ATPase family AAA domain-containing protein 3 (ATAD3) in Bos taurus [A7YWC4]

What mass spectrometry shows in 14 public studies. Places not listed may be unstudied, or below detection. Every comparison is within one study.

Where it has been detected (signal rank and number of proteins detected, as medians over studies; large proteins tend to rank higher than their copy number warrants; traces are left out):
MDBK cells (Bos taurus with Caprine alphaherpesvirus 1) [no. 240 of 3100 (1 study)]
MDBK cells [no. 310 of 3100 (1 study)]
blastocyst [no. 500 of 2200 (2 studies, 380 to 620)]
kidney [no. 1000 of 5200 (1 study)]
myoblasts [no. 1000 of 4800 (1 study)]
rumen epithelium [no. 1000 of 3000 (1 study)]
embryo [no. 800 of 1700 (1 study)]
granulosa cells [no. 1200 of 4100 (1 study)]
cumulus cells [no. 950 of 2100 (1 study)]
arcuate nucleus [no. 1600 of 4300 (1 study)]
8-12 cell embryo [no. 1100 of 1600 (1 study)]
sperm [no. 1600 of 2500 (1 study)]
anterior pituitary [no. 2500 of 3800 (1 study)]
testis [no. 2800 of 4400 (1 study)]

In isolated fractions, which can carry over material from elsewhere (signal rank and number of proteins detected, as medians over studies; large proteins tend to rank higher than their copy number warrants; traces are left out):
heart, mitochondria [no. 440 of 3500 (1 study)]

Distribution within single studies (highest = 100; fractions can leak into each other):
blastocyst 100, 8-12 cell embryo 25, 4-6 cell embryo 14